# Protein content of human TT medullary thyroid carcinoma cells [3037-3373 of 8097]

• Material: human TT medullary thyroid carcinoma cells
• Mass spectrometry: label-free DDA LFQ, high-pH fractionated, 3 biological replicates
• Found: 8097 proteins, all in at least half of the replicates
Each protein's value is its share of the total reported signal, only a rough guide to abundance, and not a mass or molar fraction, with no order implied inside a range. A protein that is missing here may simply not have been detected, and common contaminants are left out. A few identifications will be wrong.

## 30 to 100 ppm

| gene | accession | protein name |
| --- | --- | --- |
| AAMDC | Q9H7C9 | Mth938 domain-containing protein |
| AARSD1 | Q9BTE6 | Alanyl-tRNA editing protein Aarsd1 |
| AASDHPPT | Q9NRN7 | L-aminoadipate-semialdehyde dehydrogenase-phosphopantetheinyl transferase |
| ABCA3 | Q99758 | Phospholipid-transporting ATPase ABCA3 |
| ABI2 | Q9NYB9 | Abl interactor 2 |
| ACAP2 | Q15057 | Arf-GAP with coiled-coil, ANK repeat and PH domain-containing protein 2 |
| ACOX2 | Q99424 | Peroxisomal acyl-coenzyme A oxidase 2 |
| ACSS2 | Q9NR19 | Acetyl-coenzyme A synthetase, cytoplasmic |
| ACTL6B | O94805 | Actin-like protein 6B |
| ADAM15 | Q13444 | Disintegrin and metalloproteinase domain-containing protein 15 |
| AGA | P20933 | N(4)-(beta-N-acetylglucosaminyl)-L-asparaginase |
| AGPAT4 | Q9NRZ5 | 1-acyl-sn-glycerol-3-phosphate acyltransferase delta |
| AKAP13 | Q12802 | A-kinase anchor protein 13 |
| AKAP8 | O43823 | A-kinase anchor protein 8 |
| AKAP8L | Q9ULX6 | A-kinase anchor protein 8-like |
| AKR1C1 | Q04828 | Aldo-keto reductase family 1 member C1 |
| ALDH16A1 | Q8IZ83 | Aldehyde dehydrogenase family 16 member A1 |
| AMACR | Q9UHK6 | Alpha-methylacyl-CoA racemase |
| ANK1 | P16157 | Ankyrin-1 |
| ANKRD17 | O75179 | Ankyrin repeat domain-containing protein 17 |
| AP1S1 | P61966 | AP-1 complex subunit sigma-1A |
| AP2S1 | P53680 | AP-2 complex subunit sigma |
| ARHGAP17 | Q68EM7 | Rho GTPase-activating protein 17 |
| ARHGDIB | P52566 | Rho GDP-dissociation inhibitor 2 |
| ARHGEF11 | O15085 | Rho guanine nucleotide exchange factor 11 |
| ARHGEF12 | Q9NZN5 | Rho guanine nucleotide exchange factor 12 |
| ARMC10 | Q8N2F6 | Armadillo repeat-containing protein 10 |
| ASH2L | Q9UBL3 | Set1/Ash2 histone methyltransferase complex subunit ASH2 |
| ASPSCR1 | Q9BZE9 | Tether containing UBX domain for GLUT4 |
| ATG3 | Q9NT62 | Ubiquitin-like-conjugating enzyme ATG3 |
| ATP6V0D1 | P61421 | V-type proton ATPase subunit d 1 |
| ATP8A1 | Q9Y2Q0 | Phospholipid-transporting ATPase IA |
| ATXN2 | Q99700 | Ataxin-2 |
| BAZ2A | Q9UIF9 | Bromodomain adjacent to zinc finger domain protein 2A |
| BCKDK | O14874 | Branched-chain alpha-ketoacid dehydrogenase kinase |
| BOLA3 | Q53S33 | BolA-like protein 3 |
| BPHL | Q86WA6 | Serine hydrolase BPHL |
| BRD2 | P25440 | Bromodomain-containing protein 2 |
| BSCL2 | Q96G97 | Seipin |
| BSDC1 | Q9NW68 | BSD domain-containing protein 1 |
| C2CD2L | O14523 | Phospholipid transfer protein C2CD2L |
| CALCB | P10092 | Calcitonin gene-related peptide 2 |
| CAMK4 | Q16566 | Calcium/calmodulin-dependent protein kinase type IV |
| CARM1 | Q86X55 | Histone-arginine methyltransferase CARM1 |
| CCDC22 | O60826 | Coiled-coil domain-containing protein 22 |
| CD151 | P48509 | CD151 antigen |
| CDH16 | O75309 | Cadherin-16 |
| CDIPT | O14735 | CDP-diacylglycerol--inositol 3-phosphatidyltransferase |
| CDS2 | O95674 | Phosphatidate cytidylyltransferase 2 |
| CEFIP | Q711Q0 | Cardiac-enriched FHL2-interacting protein |
| CEMIP2 | Q9UHN6 | Cell surface hyaluronidase CEMIP2 |
| CENPB | P07199 | Major centromere autoantigen B |
| CEP131 | Q9UPN4 | Centrosomal protein of 131 kDa |
| CFDP1 | Q9UEE9 | Craniofacial development protein 1 |
| CHCHD6 | Q9BRQ6 | MICOS complex subunit MIC25 |
| CHD1 | O14646 | Chromodomain-helicase-DNA-binding protein 1 |
| CHD8 | Q9HCK8 | Chromodomain-helicase-DNA-binding protein 8 |
| CHMP4A | Q9BY43 | Charged multivesicular body protein 4a |
| CHP1 | Q99653 | Calcineurin B homologous protein 1 |
| COX15 | Q7KZN9 | Heme A synthase COX15 |
| COX7A2L | O14548 | Cytochrome c oxidase subunit 7A2-like, mitochondrial |
| CREB1 | P16220 | Cyclic AMP-responsive element-binding protein 1 |
| CRYBG1 | Q9Y4K1 | Beta/gamma crystallin domain-containing protein 1 |
| CSTF2 | P33240 | Cleavage stimulation factor subunit 2 |
| CTCF | P49711 | Transcriptional repressor CTCF |
| CTNND2 | Q9UQB3 | Catenin delta-2 |
| CTSC | P53634 | Dipeptidyl peptidase 1 |
| CWC27 | Q6UX04 | Spliceosome-associated protein CWC27 homolog |
| DCAF8 | Q5TAQ9 | DDB1- and CUL4-associated factor 8 |
| DCUN1D1 | Q96GG9 | DCN1-like protein 1 |
| DDB2 | Q92466 | DNA damage-binding protein 2 |
| DDX20 | Q9UHI6 | Probable ATP-dependent RNA helicase DDX20 |
| DDX28 | Q9NUL7 | Probable ATP-dependent RNA helicase DDX28 |
| DERA | Q9Y315 | Deoxyribose-phosphate aldolase |
| DNAJC2 | Q99543 | DnaJ homolog subfamily C member 2 |
| DPP9 | Q86TI2 | Dipeptidyl peptidase 9 |
| DPYSL4 | O14531 | Dihydropyrimidinase-related protein 4 |
| DR1 | Q01658 | Protein Dr1 |
| DSC2 | Q02487 | Desmocollin-2 |
| DSG2 | Q14126 | Desmoglein-2 |
| DTX3L | Q8TDB6 | E3 ubiquitin-protein ligase DTX3L |
| DUSP12 | Q9UNI6 | Dual specificity protein phosphatase 12 |
| DUSP3 | P51452 | Dual specificity protein phosphatase 3 |
| DYNLL1 | P63167 | Dynein light chain 1, cytoplasmic |
| EDC3 | Q96F86 | Enhancer of mRNA-decapping protein 3 |
| EIF4G3 | O43432 | Eukaryotic translation initiation factor 4 gamma 3 |
| ELMOD2 | Q8IZ81 | ELMO domain-containing protein 2 |
| EMC2 | Q15006 | ER membrane protein complex subunit 2 |
| EPPK1 | P58107 | Epiplakin |
| ERLIN1 | O75477 | Erlin-1 |
| ETFDH | Q16134 | Electron transfer flavoprotein-ubiquinone oxidoreductase, mitochondrial |
| EXOSC8 | Q96B26 | Exosome complex component RRP43 |
| FAAH | O00519 | Fatty-acid amide hydrolase 1 |
| FADS1 | O60427 | Acyl-CoA (8-3)-desaturase |
| FAM234A | Q9H0X4 | Protein FAM234A |
| FASTKD5 | Q7L8L6 | FAST kinase domain-containing protein 5, mitochondrial |
| FBXO22 | Q8NEZ5 | F-box only protein 22 |
| FERMT2 | Q96AC1 | Fermitin family homolog 2 |
| FKBP11 | Q9NYL4 | Peptidyl-prolyl cis-trans isomerase FKBP11 |
| FKBP5 | Q13451 | Peptidyl-prolyl cis-trans isomerase FKBP5 |
| FNDC3B | Q53EP0 | Fibronectin type III domain-containing protein 3B |
| GABPA | Q06546 | GA-binding protein alpha chain |
| GALC | P54803 | Galactocerebrosidase |
| GET4 | Q7L5D6 | Golgi to ER traffic protein 4 homolog |
| GGCT | O75223 | Gamma-glutamylcyclotransferase |
| GLRX5 | Q86SX6 | Glutaredoxin-related protein 5, mitochondrial |
| GLTP | Q9NZD2 | Glycolipid transfer protein |
| GNPDA2 | Q8TDQ7 | Glucosamine-6-phosphate deaminase 2 |
| GPATCH4 | Q5T3I0 | G patch domain-containing protein 4 |
| GPATCH8 | Q9UKJ3 | G patch domain-containing protein 8 |
| GPC1 | P35052 | Glypican-1 |
| GPX1 | P07203 | Glutathione peroxidase 1 |
| GRB2 | P62993 | Growth factor receptor-bound protein 2 |
| GRN | P28799 | Progranulin |
| GRWD1 | Q9BQ67 | Glutamate-rich WD repeat-containing protein 1 |
| GSTT2B/GSTT2 | P0CG30 | Glutathione S-transferase theta-2B |
| GTF3C5 | Q9Y5Q8 | General transcription factor 3C polypeptide 5 |
| H6PD | O95479 | GDH/6PGL endoplasmic bifunctional protein |
| HAX1 | O00165 | HCLS1-associated protein X-1 |
| HDGFL3 | Q9Y3E1 | Hepatoma-derived growth factor-related protein 3 |
| HDHD2 | Q9H0R4 | Haloacid dehalogenase-like hydrolase domain-containing protein 2 |
| HERC4 | Q5GLZ8 | Probable E3 ubiquitin-protein ligase HERC4 |
| HOXB6 | P17509 | Homeobox protein Hox-B6 |
| HS1BP3 | Q53T59 | HCLS1-binding protein 3 |
| HSD17B8 | Q92506 | (3R)-3-hydroxyacyl-CoA dehydrogenase |
| HSPA14 | Q0VDF9 | Heat shock 70 kDa protein 14 |
| IAH1 | Q2TAA2 | Isoamyl acetate-hydrolyzing esterase 1 homolog |
| IGFBP2 | P18065 | Insulin-like growth factor-binding protein 2 |
| IQGAP3 | Q86VI3 | Ras GTPase-activating-like protein IQGAP3 |
| ISCA2 | Q86U28 | Iron-sulfur cluster assembly 2 homolog, mitochondrial |
| ISY1 | Q9ULR0 | Pre-mRNA-splicing factor ISY1 homolog |
| ITCH | Q96J02 | E3 ubiquitin-protein ligase Itchy homolog |
| KAT6B | Q8WYB5 | Histone acetyltransferase KAT6B |
| KIAA2013 | Q8IYS2 | Uncharacterized protein KIAA2013 |
| KIF22 | Q14807 | Kinesin-like protein KIF22 |
| KLK11 | Q9UBX7 | Kallikrein-11 |
| KMT2A | Q03164 | Histone-lysine N-methyltransferase 2A |
| KPNA1 | P52294 | Importin subunit alpha-5 |
| KPNA4 | O00629 | Importin subunit alpha-3 |
| LAD1 | O00515 | Ladinin-1 |
| LAMTOR4 | Q0VGL1 | Ragulator complex protein LAMTOR4 |
| LIG4 | P49917 | DNA ligase 4 |
| LMBRD2 | Q68DH5 | G-protein coupled receptor-associated protein LMBRD2 |
| LPCAT3 | Q6P1A2 | Lysophospholipid acyltransferase 5 |
| LRRC57 | Q8N9N7 | Leucine-rich repeat-containing protein 57 |
| LSM12 | Q3MHD2 | Protein LSM12 |
| LSM6 | P62312 | U6 snRNA-associated Sm-like protein LSm6 |
| LYN | P07948 | Tyrosine-protein kinase Lyn |
| LZIC | Q8WZA0 | Protein LZIC |
| MACO1 | Q8N5G2 | Macoilin |
| MAN1B1 | Q9UKM7 | Endoplasmic reticulum mannosyl-oligosaccharide 1,2-alpha-mannosidase |
| MAN2A1 | Q16706 | Alpha-mannosidase 2 |
| MAN2C1 | Q9NTJ4 | Alpha-mannosidase 2C1 |
| MAP7 | Q14244 | Ensconsin |
| MARCHF5 | Q9NX47 | E3 ubiquitin-protein ligase MARCHF5 |
| MBLAC2 | Q68D91 | Acyl-coenzyme A thioesterase MBLAC2 |
| MBNL1 | Q9NR56 | Muscleblind-like protein 1 |
| MCAT | Q8IVS2 | Malonyl-CoA-acyl carrier protein transacylase, mitochondrial |
| MCM3AP | O60318 | Germinal-center associated nuclear protein |
| MCMBP | Q9BTE3 | Mini-chromosome maintenance complex-binding protein |
| MCOLN1 | Q9GZU1 | Mucolipin-1 |
| MED23 | Q9ULK4 | Mediator of RNA polymerase II transcription subunit 23 |
| MFAP1 | P55081 | Microfibrillar-associated protein 1 |
| MICOS13 | Q5XKP0 | MICOS complex subunit MIC13 |
| MIDEAS | Q6PJG2 | Mitotic deacetylase-associated SANT domain protein |
| MIPEP | Q99797 | Mitochondrial intermediate peptidase |
| MLLT11 | Q13015 | Protein AF1q |
| MMTAG2 | Q9BU76 | Multiple myeloma tumor-associated protein 2 |
| MORF4L1 | Q9UBU8 | Mortality factor 4-like protein 1 |
| MPG | P29372 | DNA-3-methyladenine glycosylase |
| MPHOSPH8 | Q99549 | M-phase phosphoprotein 8 |
| MPI | P34949 | Mannose-6-phosphate isomerase |
| MRPL18 | Q9H0U6 | Large ribosomal subunit protein uL18m |
| MRPL20 | Q9BYC9 | Large ribosomal subunit protein bL20m |
| MRPL33 | O75394 | Large ribosomal subunit protein bL33m |
| MRPL54 | Q6P161 | Large ribosomal subunit protein mL54 |
| MRPL57 | Q9BQC6 | Large ribosomal subunit protein mL63 |
| MRPS2 | Q9Y399 | Small ribosomal subunit protein uS2m |
| MRPS5 | P82675 | Small ribosomal subunit protein uS5m |
| MTG1 | Q9BT17 | Mitochondrial ribosome-associated GTPase 1 |
| MTHFD1L | Q6UB35 | Monofunctional C1-tetrahydrofolate synthase, mitochondrial |
| MTIF2 | P46199 | Translation initiation factor IF-2, mitochondrial |
| MTPN | P58546 | Myotrophin |
| MTR | Q99707 | Methionine synthase |
| MYO5B | Q9ULV0 | Unconventional myosin-Vb |
| NACC1 | Q96RE7 | Nucleus accumbens-associated protein 1 |
| NADK2 | Q4G0N4 | NAD kinase 2, mitochondrial |
| NAGA | P17050 | Alpha-N-acetylgalactosaminidase |
| NAXD | Q8IW45 | ATP-dependent (S)-NAD(P)H-hydrate dehydratase |
| NCDN | Q9UBB6 | Neurochondrin |
| NDC1 | Q9BTX1 | Nucleoporin NDC1 |
| NDRG3 | Q9UGV2 | Protein NDRG3 |
| NDUFA7 | O95182 | NADH dehydrogenase [ubiquinone] 1 alpha subcomplex subunit 7 |
| NDUFAF2 | Q8N183 | NADH dehydrogenase [ubiquinone] 1 alpha subcomplex assembly factor 2 |
| NDUFB6 | O95139 | NADH dehydrogenase [ubiquinone] 1 beta subcomplex subunit 6 |
| NEK9 | Q8TD19 | Serine/threonine-protein kinase Nek9 |
| NELFA | Q9H3P2 | Negative elongation factor A |
| NOC2L | Q9Y3T9 | Nucleolar complex protein 2 homolog |
| NRXN1 | Q9ULB1 | Neurexin-1 |
| NT5DC1 | Q5TFE4 | 5'-nucleotidase domain-containing protein 1 |
| NTM | Q9P121 | Neurotrimin |
| NUDCD3 | Q8IVD9 | NudC domain-containing protein 3 |
| NUDT19 | A8MXV4 | Acyl-coenzyme A diphosphatase NUDT19 |
| NUDT3 | O95989 | Diphosphoinositol polyphosphate phosphohydrolase 1 |
| NUF2 | Q9BZD4 | Kinetochore protein Nuf2 |
| NUMB | P49757 | Protein numb homolog |
| NVL | O15381 | Nuclear valosin-containing protein-like |
| OGA | O60502 | Protein O-GlcNAcase |
| ORMDL2 | Q53FV1 | ORM1-like protein 2 |
| OSGEP | Q9NPF4 | tRNA N6-adenosine threonylcarbamoyltransferase |
| OXA1L | Q15070 | Mitochondrial inner membrane protein OXA1L |
| OXR1 | Q8N573 | Oxidation resistance protein 1 |
| PAK4 | O96013 | Serine/threonine-protein kinase PAK 4 |
| PARN | O95453 | Poly(A)-specific ribonuclease PARN |
| PARVA | Q9NVD7 | Alpha-parvin |
| PATL1 | Q86TB9 | Protein PAT1 homolog 1 |
| PDCL3 | Q9H2J4 | Phosducin-like protein 3 |
| PDPR | Q8NCN5 | Pyruvate dehydrogenase phosphatase regulatory subunit, mitochondrial |
| PDXP | Q96GD0 | Chronophin |
| PEA15 | Q15121 | Astrocytic phosphoprotein PEA-15 |
| PFKFB2 | O60825 | 6-phosphofructo-2-kinase/fructose-2,6-bisphosphatase 2 |
| PLCH1 | Q4KWH8 | 1-phosphatidylinositol 4,5-bisphosphate phosphodiesterase eta-1 |
| PLEKHA5 | Q9HAU0 | Pleckstrin homology domain-containing family A member 5 |
| PLXND1 | Q9Y4D7 | Plexin-D1 |
| PMM2 | O15305 | Phosphomannomutase 2 |
| POLRMT | O00411 | DNA-directed RNA polymerase, mitochondrial |
| PPAN | Q9NQ55 | Suppressor of SWI4 1 homolog |
| PRC1 | O43663 | Protein regulator of cytokinesis 1 |
| PSAT1 | Q9Y617 | Phosphoserine aminotransferase |
| PSMD10 | O75832 | 26S proteasome non-ATPase regulatory subunit 10 |
| PSMD9 | O00233 | 26S proteasome non-ATPase regulatory subunit 9 |
| PSMF1 | Q92530 | Proteasome inhibitor PI31 subunit |
| PTDSS1 | P48651 | Phosphatidylserine synthase 1 |
| PTGR3 | Q8N4Q0 | Prostaglandin reductase 3 |
| PUM1 | Q14671 | Pumilio homolog 1 |
| PUM2 | Q8TB72 | Pumilio homolog 2 |
| PUS7 | Q96PZ0 | Pseudouridylate synthase 7 homolog |
| QTRT1 | Q9BXR0 | Queuine tRNA-ribosyltransferase catalytic subunit 1 |
| RAB11FIP1 | Q6WKZ4 | Rab11 family-interacting protein 1 |
| RAB13 | P51153 | Ras-related protein Rab-13 |
| RAB27A | P51159 | Ras-related protein Rab-27A |
| RAB2B | Q8WUD1 | Ras-related protein Rab-2B |
| RAB4A | P20338 | Ras-related protein Rab-4A |
| RAB6B | Q9NRW1 | Ras-related protein Rab-6B |
| RABEP1 | Q15276 | Rab GTPase-binding effector protein 1 |
| RABGAP1 | Q9Y3P9 | Rab GTPase-activating protein 1 |
| RABL6 | Q3YEC7 | Rab-like protein 6 |
| RALGAPA1 | Q6GYQ0 | Ral GTPase-activating protein subunit alpha-1 |
| RALGAPA2 | Q2PPJ7 | Ral GTPase-activating protein subunit alpha-2 |
| RBBP5 | Q15291 | Retinoblastoma-binding protein 5 |
| RDH10 | Q8IZV5 | Retinol dehydrogenase 10 |
| REPS1 | Q96D71 | RalBP1-associated Eps domain-containing protein 1 |
| RGL2 | O15211 | Ral guanine nucleotide dissociation stimulator-like 2 |
| RIMOC1 | A6NDU8 | RAB7A-interacting MON1-CCZ1 complex subunit 1 |
| RINT1 | Q6NUQ1 | RAD50-interacting protein 1 |
| RIPK1 | Q13546 | Receptor-interacting serine/threonine-protein kinase 1 |
| RNASEH2A | O75792 | Ribonuclease H2 subunit A |
| RPS23 | P62266 | Small ribosomal subunit protein uS12 |
| RPS29 | P62273 | Small ribosomal subunit protein uS14 |
| RRP8 | O43159 | Ribosomal RNA-processing protein 8 |
| SARG | Q9BW04 | Specifically androgen-regulated gene protein |
| SCAMP2 | O15127 | Secretory carrier-associated membrane protein 2 |
| SCML2 | Q9UQR0 | Sex comb on midleg-like protein 2 |
| SDK1 | Q7Z5N4 | Protein sidekick-1 |
| SDK2 | Q58EX2 | Protein sidekick-2 |
| SEC24A | O95486 | Protein transport protein Sec24A |
| SETX | Q7Z333 | Probable helicase senataxin |
| SH3BP4 | Q9P0V3 | SH3 domain-binding protein 4 |
| SHC1 | P29353 | SHC-transforming protein 1 |
| SLC25A15 | Q9Y619 | Mitochondrial ornithine transporter 1 |
| SLC30A9 | Q6PML9 | Proton-coupled zinc antiporter SLC30A9, mitochondrial |
| SLC35A4 | L0R6Q1 | SLC35A4 upstream open reading frame protein |
| SMAP2 | Q8WU79 | Stromal membrane-associated protein 2 |
| SMARCAD1 | Q9H4L7 | SWI/SNF-related matrix-associated actin-dependent regulator of chromatin subfamily A containing DEAD/H box 1 |
| SMC5 | Q8IY18 | Structural maintenance of chromosomes protein 5 |
| SNX12 | Q9UMY4 | Sorting nexin-12 |
| SP100 | P23497 | Nuclear autoantigen Sp-100 |
| SPCS1 | Q9Y6A9 | Signal peptidase complex subunit 1 |
| SPG7 | Q9UQ90 | Mitochondrial inner membrane m-AAA protease component paraplegin |
| SPINT2 | O43291 | Kunitz-type protease inhibitor 2 |
| SRBD1 | Q8N5C6 | S1 RNA-binding domain-containing protein 1 |
| SRPK2 | P78362 | SRSF protein kinase 2 |
| SSX2 | Q16385 | Protein SSX2 |
| ST14 | Q9Y5Y6 | Suppressor of tumorigenicity 14 protein |
| STAG1 | Q8WVM7 | Cohesin subunit SA-1 |
| STAMBP | O95630 | STAM-binding protein |
| STEAP3 | Q658P3 | Metalloreductase STEAP3 |
| STXBP3 | O00186 | Syntaxin-binding protein 3 |
| SULF1 | Q8IWU6 | Extracellular sulfatase Sulf-1 |
| SYNE1 | Q8NF91 | Nesprin-1 |
| SYNE3 | Q6ZMZ3 | Nesprin-3 |
| SYVN1 | Q86TM6 | E3 ubiquitin-protein ligase synoviolin |
| TAP2 | Q03519 | Antigen peptide transporter 2 |
| TASOR | Q9UK61 | Protein TASOR |
| TBCC | Q15814 | Tubulin-specific chaperone C |
| TDRKH | Q9Y2W6 | Tudor and KH domain-containing protein |
| TENM3 | Q9P273 | Teneurin-3 |
| TFCP2 | Q12800 | Alpha-globin transcription factor CP2 |
| TGOLN2 | O43493 | Trans-Golgi network integral membrane protein 2 |
| THOC3 | Q96J01 | THO complex subunit 3 |
| TIAL1 | Q01085 | Nucleolysin TIAR |
| TIMM13 | Q9Y5L4 | Mitochondrial import inner membrane translocase subunit Tim13 |
| TIMM29 | Q9BSF4 | Mitochondrial import inner membrane translocase subunit Tim29 |
| TMEM11 | P17152 | Transmembrane protein 11, mitochondrial |
| TMEM126A | Q9H061 | Transmembrane protein 126A |
| TMEM223 | A0PJW6 | Transmembrane protein 223 |
| TMEM263 | Q8WUH6 | Transmembrane protein 263 |
| TMUB1 | Q9BVT8 | Transmembrane and ubiquitin-like domain-containing protein 1 |
| TP53RK | Q96S44 | EKC/KEOPS complex subunit TP53RK |
| TRAM1 | Q15629 | Translocating chain-associated membrane protein 1 |
| TRAPPC9 | Q96Q05 | Trafficking protein particle complex subunit 9 |
| TRUB1 | Q8WWH5 | Pseudouridylate synthase TRUB1 |
| TTC13 | Q8NBP0 | Tetratricopeptide repeat protein 13 |
| TTC9C | Q8N5M4 | Tetratricopeptide repeat protein 9C |
| UBE2V2 | Q15819 | Ubiquitin-conjugating enzyme E2 variant 2 |
| UBE3C | Q15386 | Ubiquitin-protein ligase E3C |
| UBR7 | Q8N806 | Putative E3 ubiquitin-protein ligase UBR7 |
| UHRF1 | Q96T88 | E3 ubiquitin-protein ligase UHRF1 |
| USE1 | Q9NZ43 | Vesicle transport protein USE1 |
| USP34 | Q70CQ2 | Ubiquitin carboxyl-terminal hydrolase 34 |
| UTP25 | Q68CQ4 | U3 small nucleolar RNA-associated protein 25 homolog |
| UTP3 | Q9NQZ2 | Something about silencing protein 10 |
| VAMP2 | P63027 | Vesicle-associated membrane protein 2 |
| VAMP7 | P51809 | Vesicle-associated membrane protein 7 |
| VAMP8 | Q9BV40 | Vesicle-associated membrane protein 8 |
| VARS2 | Q5ST30 | Valine--tRNA ligase, mitochondrial |
| VPS26B | Q4G0F5 | Vacuolar protein sorting-associated protein 26B |
| VPS28 | Q9UK41 | Vacuolar protein sorting-associated protein 28 homolog |
| VPS35L | Q7Z3J2 | VPS35 endosomal protein-sorting factor-like |
| VRK1 | Q99986 | Serine/threonine-protein kinase VRK1 |
| WAPL | Q7Z5K2 | Wings apart-like protein homolog |
| WASF2 | Q9Y6W5 | Actin-binding protein WASF2 |
| WDR18 | Q9BV38 | WD repeat-containing protein 18 |
| YIPF2 | Q9BWQ6 | Protein YIPF2 |
| YIPF3 | Q9GZM5 | Protein YIPF3 |
| ZDHHC17 | Q8IUH5 | Palmitoyltransferase ZDHHC17 |
| ZNF24 | P17028 | Zinc finger protein 24 |